BET1 t-SNARE coiled-coil homology domain-containing protein, Gallus gallus

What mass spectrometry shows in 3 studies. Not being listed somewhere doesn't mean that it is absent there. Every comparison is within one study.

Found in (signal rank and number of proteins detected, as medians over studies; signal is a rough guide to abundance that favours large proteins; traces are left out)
midbrain: rank 2300 of 5800 (1 study)
chondrogenic micromass culture: rank 3200 of 5900 (1 study)

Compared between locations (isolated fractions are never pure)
migrasomes (collagen) vs cell body [Gallus gallus embryo cells]: 1.8x higher (n=3)